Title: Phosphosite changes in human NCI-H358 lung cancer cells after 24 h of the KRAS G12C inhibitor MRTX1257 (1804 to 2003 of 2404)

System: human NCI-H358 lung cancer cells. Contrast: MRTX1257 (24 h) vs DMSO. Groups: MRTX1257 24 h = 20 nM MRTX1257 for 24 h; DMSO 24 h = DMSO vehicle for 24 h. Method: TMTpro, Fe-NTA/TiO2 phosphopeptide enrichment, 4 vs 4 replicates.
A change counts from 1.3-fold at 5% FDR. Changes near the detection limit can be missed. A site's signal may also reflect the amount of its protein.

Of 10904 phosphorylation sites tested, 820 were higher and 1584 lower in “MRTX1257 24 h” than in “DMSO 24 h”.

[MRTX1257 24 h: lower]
Gene name	Residue	Accession	Protein	Fold change	Consistent replicates
PLEC	S4386	Q15149	Plectin	1.5x	4/4
CDCA7L	S117	Q96GN5	Cell division cycle-associated 7-like protein	1.5x	4/4
NCL	T121	P19338	Nucleolin	1.5x	4/4
MAP1B	S1262	P46821	Microtubule-associated protein 1B	1.5x	4/4
FANCE	S249	Q9HB96	Fanconi anemia group E protein	1.5x	4/4
ABLIM3	S503	O94929	Actin-binding LIM protein 3	1.5x	4/4
NUP107	S86	P57740	Nuclear pore complex protein Nup107	1.5x	4/4
NUP214	T437	P35658	Nuclear pore complex protein Nup214	1.5x	4/4
DNMT1	S154	P26358	DNA (cytosine-5)-methyltransferase 1	1.5x	4/4
FOSL2	S19	P15408	Fos-related antigen 2	1.5x	4/4
FAM193A	S1129	P78312	Protein FAM193A	1.5x	4/4
ZDHHC5	S409	Q9C0B5	Palmitoyltransferase ZDHHC5	1.5x	4/4
SPAG9	S329	O60271	C-Jun-amino-terminal kinase-interacting protein 4	1.5x	4/4
SCAF1	T848	Q9H7N4	Splicing factor, arginine/serine-rich 19	1.5x	4/4
CHAF1B	S458	Q13112	Chromatin assembly factor 1 subunit B	1.5x	4/4
BLM	S269	P54132	RecQ-like DNA helicase BLM	1.5x	4/4
ING5	T152	Q8WYH8	Inhibitor of growth protein 5	1.5x	4/4
NIFK	T279	Q9BYG3	MKI67 FHA domain-interacting nucleolar phosphoprotein	1.5x	4/4
SCEL	S347	O95171	Sciellin	1.5x	4/4
WRN	S1133	Q14191	Bifunctional 3'-5' exonuclease/ATP-dependent helicase WRN	1.5x	4/4
PAK2	S152	Q13177	Serine/threonine-protein kinase PAK 2	1.5x	4/4
LMNB2	T34	Q03252	Lamin-B2	1.5x	4/4
YTHDF2	S39	Q9Y5A9	YTH domain-containing family protein 2	1.5x	4/4
CARMIL1	S1101	Q5VZK9	F-actin-uncapping protein LRRC16A	1.5x	4/4
ERCC6L	S1188	Q2NKX8	DNA excision repair protein ERCC-6-like	1.5x	4/4
PALLD	S641	Q8WX93	Palladin	1.5x	4/4
KIAA1217	S1551	Q5T5P2	Sickle tail protein homolog	1.5x	4/4
GTSE1	S594	Q9NYZ3	G2 and S phase-expressed protein 1	1.5x	4/4
MICAL3	S1221	Q7RTP6	[F-actin]-monooxygenase MICAL3	1.5x	4/4
ASF1B	T179	Q9NVP2	Histone chaperone ASF1B	1.5x	4/4
DGCR8	S377	Q8WYQ5	Microprocessor complex subunit DGCR8	1.5x	4/4
ERRFI1	S326	Q9UJM3	ERBB receptor feedback inhibitor 1	1.5x	4/4
CDCA2	S934	Q69YH5	Cell division cycle-associated protein 2	1.5x	4/4
SNRK	S569	Q9NRH2	SNF-related serine/threonine-protein kinase	1.5x	4/4
BRIP1	S226	Q9BX63	Fanconi anemia group J protein	1.5x	4/4
TELO2	S836	Q9Y4R8	Telomere length regulation protein TEL2 homolog	1.5x	4/4
PRC1	T470	O43663	Protein regulator of cytokinesis 1	1.5x	4/4
ILRUN	S215	Q9H6K1	Protein ILRUN	1.5x	4/4
CPSF1	S756	Q10570	Cleavage and polyadenylation specificity factor subunit 1	1.5x	4/4
NEK9	S869	Q8TD19	Serine/threonine-protein kinase Nek9	1.5x	4/4
MXRA7	Y143	P84157	Matrix-remodeling-associated protein 7	1.5x	4/4
KANK1	S1342	Q14678	KN motif and ankyrin repeat domain-containing protein 1	1.5x	4/4
EHMT2	S119	Q96KQ7	Histone-lysine N-methyltransferase EHMT2	1.5x	4/4
ATXN2L	S391	Q8WWM7	Ataxin-2-like protein	1.5x	4/4
ZNF185	S64	O15231	Zinc finger protein 185	1.5x	4/4
CSNK1A1	T321	P48729	Casein kinase I isoform alpha	1.5x	4/4
NUP214	S433	P35658	Nuclear pore complex protein Nup214	1.5x	4/4
LMNB1	T20	P20700	Lamin-B1	1.5x	4/4
THRAP3	Y873	Q9Y2W1	Thyroid hormone receptor-associated protein 3	1.5x	4/4
ITPRID2	S316	P28290	Protein ITPRID2	1.5x	4/4
DDX10	S831	Q13206	Probable ATP-dependent RNA helicase DDX10	1.5x	4/4
ARFGAP2	S146	Q8N6H7	ADP-ribosylation factor GTPase-activating protein 2	1.5x	4/4
SNTB2	S233	Q13425	Beta-2-syntrophin	1.5x	4/4
TBC1D4	S570	O60343	TBC1 domain family member 4	1.5x	4/4
GBF1	S1785	Q92538	Golgi-specific brefeldin A-resistance guanine nucleotide exchange factor 1	1.5x	4/4
ADAM17	T735	P78536	Disintegrin and metalloproteinase domain-containing protein 17	1.5x	4/4
STK10	S20	O94804	Serine/threonine-protein kinase 10	1.5x	4/4
CBX2	S442	Q14781	Chromobox protein homolog 2	1.5x	4/4
RHBDF2	S325	Q6PJF5	Inactive rhomboid protein 2	1.5x	4/4
EIF4G3	S230	O43432	Eukaryotic translation initiation factor 4 gamma 3	1.5x	4/4
HUWE1	S3919	Q7Z6Z7	E3 ubiquitin-protein ligase HUWE1	1.5x	4/4
ANKRD17	S2067	O75179	Ankyrin repeat domain-containing protein 17	1.5x	4/4
NUFIP2	T220	Q7Z417	FMR1-interacting protein NUFIP2	1.5x	4/4
EPHA2	Y772	P29317	Ephrin type-A receptor 2	1.5x	4/4
LARP4B	S736	Q92615	La-related protein 4B	1.5x	4/4
TUT1	T329	Q9H6E5	Speckle targeted PIP5K1A-regulated poly(A) polymerase	1.5x	4/4
SCD	S198	O00767	Stearoyl-CoA desaturase	1.5x	4/4
ZC3HC1	S24	Q86WB0	Zinc finger C3HC-type protein 1	1.5x	4/4
CFAP36	S85	Q96G28	Cilia- and flagella-associated protein 36	1.5x	4/4
ANLN	S661	Q9NQW6	Anillin	1.5x	4/4
NUP214	S646	P35658	Nuclear pore complex protein Nup214	1.5x	4/4
EXPH5	S1074	Q8NEV8	Exophilin-5	1.5x	4/4
TPR	T2137	P12270	Nucleoprotein TPR	1.5x	4/4
KLC3	S502	Q6P597	Kinesin light chain 3	1.5x	4/4
DNM1L	S616	O00429	Dynamin-1-like protein	1.5x	4/4
TBC1D4	S666	O60343	TBC1 domain family member 4	1.5x	4/4
HYPK	S30	Q9NX55	Huntingtin-interacting protein K	1.5x	4/4
DDX54	T814	Q8TDD1	ATP-dependent RNA helicase DDX54	1.5x	4/4
DMAP1	S454	Q9NPF5	DNA methyltransferase 1-associated protein 1	1.5x	4/4
FHDC1	S1012	Q9C0D6	FH2 domain-containing protein 1	1.5x	4/4
CIT	S440	O14578	Citron Rho-interacting kinase	1.5x	4/4
CIT	S480	O14578	Citron Rho-interacting kinase	1.5x	4/4
CEP170	S466	Q5SW79	Centrosomal protein of 170 kDa	1.5x	4/4
RSL1D1	T340	O76021	Ribosomal L1 domain-containing protein 1	1.5x	4/4
SLX9	T34	Q9NSI2	Ribosome biogenesis protein SLX9 homolog	1.5x	4/4
CASKIN2	S946	Q8WXE0	Caskin-2	1.5x	4/4
GPN1	S314	Q9HCN4	GPN-loop GTPase 1	1.5x	4/4
WNK1	S2032	Q9H4A3	Serine/threonine-protein kinase WNK1	1.5x	4/4
TOMM34	S186	Q15785	Mitochondrial import receptor subunit TOM34	1.5x	4/4
PHF20	S159	Q9BVI0	PHD finger protein 20	1.5x	4/4
CHORDC1	T47	Q9UHD1	Cysteine and histidine-rich domain-containing protein 1	1.5x	4/4
MBP	S19	P02686	Myelin basic protein	1.5x	4/4
CEP170	S1260	Q5SW79	Centrosomal protein of 170 kDa	1.5x	4/4
CEP170	T1259	Q5SW79	Centrosomal protein of 170 kDa	1.5x	4/4
DOT1L	S1213	Q8TEK3	Histone-lysine N-methyltransferase, H3 lysine-79 specific	1.5x	4/4
STK17A	S28	Q9UEE5	Serine/threonine-protein kinase 17A	1.5x	4/4
AHNAK	S5763	Q09666	Neuroblast differentiation-associated protein AHNAK	1.5x	4/4
CGNL1	S283	Q0VF96	Cingulin-like protein 1	1.5x	4/4
ANLN	S792	Q9NQW6	Anillin	1.5x	4/4
CUL4B	T49	Q13620	Cullin-4B	1.5x	4/4
PLEKHG3	S618	A1L390	Pleckstrin homology domain-containing family G member 3	1.5x	4/4
RAI1	S1338	Q7Z5J4	Retinoic acid-induced protein 1	1.5x	4/4
PRAG1	S745	Q86YV5	Inactive tyrosine-protein kinase PRAG1	1.5x	4/4
TICRR	T1633	Q7Z2Z1	Treslin	1.5x	4/4
EXPH5	S1709	Q8NEV8	Exophilin-5	1.5x	4/4
INF2	S1147	Q27J81	Inverted formin-2	1.5x	4/4
CARMIL1	S967	Q5VZK9	F-actin-uncapping protein LRRC16A	1.5x	4/4
RBM15B	T551	Q8NDT2	Putative RNA-binding protein 15B	1.5x	4/4
NUP188	S1709	Q5SRE5	Nucleoporin NUP188	1.5x	4/4
ANLN	S54	Q9NQW6	Anillin	1.5x	4/4
TFAP4	S139	Q01664	Transcription factor AP-4	1.5x	4/4
ARHGAP12	S592	Q8IWW6	Rho GTPase-activating protein 12	1.5x	4/4
REPS2	S550	Q8NFH8	RalBP1-associated Eps domain-containing protein 2	1.5x	4/4
CENPC	S177	Q03188	Centromere protein C	1.5x	4/4
INO80	S468	Q9ULG1	Chromatin-remodeling ATPase INO80	1.5x	4/4
MTCL1	S622	Q9Y4B5	Microtubule cross-linking factor 1	1.5x	4/4
LARP4B	S664	Q92615	La-related protein 4B	1.5x	4/4
INTS1	S1318	Q8N201	Integrator complex subunit 1	1.5x	4/4
EIF4G1	S1194	Q04637	Eukaryotic translation initiation factor 4 gamma 1	1.5x	4/4
LMNA	S429	P02545	Prelamin-A/C	1.5x	4/4
CENPF	T3081	P49454	Centromere protein F	1.5x	4/4
AFDN	S246	P55196	Afadin	1.5x	4/4
EIF4B	S489	P23588	Eukaryotic translation initiation factor 4B	1.5x	4/4
MAP2K2	S295	P36507	Dual specificity mitogen-activated protein kinase kinase 2	1.5x	4/4
MICAL2	S515	O94851	[F-actin]-monooxygenase MICAL2	1.5x	4/4
SLC4A7	S84	Q9Y6M7	Sodium bicarbonate cotransporter 3	1.5x	4/4
WNK3	S1585	Q9BYP7	Serine/threonine-protein kinase WNK3	1.5x	4/4
ELP1	S471	O95163	Elongator complex protein 1	1.5x	4/4
MELK	S529	Q14680	Maternal embryonic leucine zipper kinase	1.5x	4/4
PRR14L	S1029	Q5THK1	Protein PRR14L	1.5x	4/4
NUP35	S259	Q8NFH5	Nucleoporin NUP35	1.5x	4/4
RIF1	S1454	Q5UIP0	Telomere-associated protein RIF1	1.5x	4/4
DNMT1	S143	P26358	DNA (cytosine-5)-methyltransferase 1	1.5x	4/4
RAF1	T310	P04049	RAF proto-oncogene serine/threonine-protein kinase	1.5x	4/4
NUP153	T388	P49790	Nuclear pore complex protein Nup153	1.5x	4/4
PACS1	S495	Q6VY07	Phosphofurin acidic cluster sorting protein 1	1.5x	4/4
RAD23B	S160	P54727	UV excision repair protein RAD23 homolog B	1.5x	4/4
ZC3H8	S59	Q8N5P1	Zinc finger CCCH domain-containing protein 8	1.5x	4/4
STRN3	S229	Q13033	Striatin-3	1.5x	4/4
PHIP	T1480	Q8WWQ0	PH-interacting protein	1.5x	4/4
YEATS2	S519	Q9ULM3	YEATS domain-containing protein 2	1.5x	4/4
RB1CC1	S653	Q8TDY2	RB1-inducible coiled-coil protein 1	1.5x	4/4
EPHA2	S570	P29317	Ephrin type-A receptor 2	1.5x	4/4
EPN3	S393	Q9H201	Epsin-3	1.5x	4/4
INTS10	S231	Q9NVR2	Integrator complex subunit 10	1.5x	4/4
LMNA	S407	P02545	Prelamin-A/C	1.5x	4/4
KDM2A	T550	Q9Y2K7	Lysine-specific demethylase 2A	1.5x	4/4
SCAF1	S548	Q9H7N4	Splicing factor, arginine/serine-rich 19	1.5x	4/4
PPFIA1	S708	Q13136	Liprin-alpha-1	1.5x	4/4
NIBAN2	S692	Q96TA1	Protein Niban 2	1.5x	4/4
WASHC2A	S1114	Q641Q2	WASH complex subunit 2A	1.5x	4/4
PHF2	S625	O75151	Lysine-specific demethylase PHF2	1.5x	4/4
HNRNPC	S162	P07910	Heterogeneous nuclear ribonucleoproteins C1/C2	1.5x	4/4
CRACD	S874	Q6ZU35	Capping protein-inhibiting regulator of actin dynamics	1.5x	4/4
PHF20	S902	Q9BVI0	PHD finger protein 20	1.5x	4/4
JUNB	T255	P17275	Transcription factor JunB	1.5x	4/4
TPD52L2	S12	O43399	Tumor protein D54	1.5x	4/4
FANCD2	S717	Q9BXW9	Fanconi anemia group D2 protein	1.5x	4/4
CIC	T1492	Q96RK0	Protein capicua homolog	1.5x	4/4
RMDN3	S46	Q96TC7	Regulator of microtubule dynamics protein 3	1.5x	4/4
STK10	S450	O94804	Serine/threonine-protein kinase 10	1.5x	4/4
BARD1	S364	Q99728	BRCA1-associated RING domain protein 1	1.5x	4/4
LARP4B	S498	Q92615	La-related protein 4B	1.5x	4/4
BRAF	S151	P15056	Serine/threonine-protein kinase B-raf	1.5x	4/4
ATRX	S1527	P46100	Transcriptional regulator ATRX	1.5x	4/4
BRCA1	S1524	P38398	Breast cancer type 1 susceptibility protein	1.5x	4/4
MIER1	S377	Q8N108	Mesoderm induction early response protein 1	1.5x	4/4
OTUD4	S1006	Q01804	OTU domain-containing protein 4	1.5x	4/4
ELL2	S580	O00472	RNA polymerase II elongation factor ELL2	1.5x	4/4
ECT2	S866	Q9H8V3	Protein ECT2	1.5x	4/4
FOXK1	S441	P85037	Forkhead box protein K1	1.5x	4/4
SETD2	S754	Q9BYW2	Histone-lysine N-methyltransferase SETD2	1.5x	4/4
DMXL1	S1908	Q9Y485	DmX-like protein 1	1.5x	4/4
ZNF318	S1043	Q5VUA4	Zinc finger protein 318	1.5x	4/4
TBC1D4	S341	O60343	TBC1 domain family member 4	1.5x	4/4
TMEM201	S529	Q5SNT2	Transmembrane protein 201	1.5x	4/4
ZC3HAV1	T273	Q7Z2W4	Zinc finger CCCH-type antiviral protein 1	1.5x	4/4
CRYBG2	S441	Q8N1P7	Beta/gamma crystallin domain-containing protein 2	1.5x	4/4
GPRIN1	S73	Q7Z2K8	G protein-regulated inducer of neurite outgrowth 1	1.5x	4/4
CRYBG1	S511	Q9Y4K1	Beta/gamma crystallin domain-containing protein 1	1.5x	4/4
PPP1R18	S195	Q6NYC8	Phostensin	1.5x	4/4
STX12	S142	Q86Y82	Syntaxin-12	1.5x	4/4
PWWP2B	S206	Q6NUJ5	PWWP domain-containing protein 2B	1.5x	4/4
CUEDC2	S110	Q9H467	CUE domain-containing protein 2	1.5x	4/4
CCDC117	S53	Q8IWD4	Coiled-coil domain-containing protein 117	1.5x	4/4
ZNF185	S152	O15231	Zinc finger protein 185	1.5x	4/4
NUP35	T308	Q8NFH5	Nucleoporin NUP35	1.5x	4/4
AHNAK2	S5707	Q8IVF2	Protein AHNAK2	1.5x	4/4
RSF1	S473	Q96T23	Remodeling and spacing factor 1	1.5x	4/4
RLF	S1273	Q13129	Zinc finger protein Rlf	1.5x	4/4
IRS2	T520	Q9Y4H2	Insulin receptor substrate 2	1.5x	4/4
SPCS2	S14	Q15005	Signal peptidase complex subunit 2	1.5x	4/4
SQSTM1	S272	Q13501	Sequestosome-1	1.5x	4/4
SYTL2	S301	Q9HCH5	Synaptotagmin-like protein 2	1.5x	4/4
DNTTIP2	S117	Q5QJE6	Deoxynucleotidyltransferase terminal-interacting protein 2	1.5x	4/4
FANCB	T555	Q8NB91	Fanconi anemia group B protein	1.5x	4/4
CEP128	S1008	Q6ZU80	Centrosomal protein of 128 kDa	1.5x	4/4
STK17A	S20	Q9UEE5	Serine/threonine-protein kinase 17A	1.5x	4/4
UBE2O	S515	Q9C0C9	(E3-independent) E2 ubiquitin-conjugating enzyme	1.5x	4/4
ASXL2	S156	Q76L83	Putative Polycomb group protein ASXL2	1.5x	4/4